== rplP (50S ribosomal protein L16), Acinetobacter baumannii ==

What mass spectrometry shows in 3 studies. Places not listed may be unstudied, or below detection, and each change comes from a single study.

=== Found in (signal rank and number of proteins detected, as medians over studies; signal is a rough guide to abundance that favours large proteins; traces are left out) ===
cultured cells; #430 of 1800 (3 studies, 95 to 600)

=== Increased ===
Acinetobacter baumannii ATCC 19606 cells; xanthocillin X vs DMSO: 1.8× (n=4)
cultured Acinetobacter baumannii multi-drug resistant environmental strain AB472 cells grown in LB broth; lyophilized vs flash-frozen cell pellets before bead-beating: 7.1× (n=5)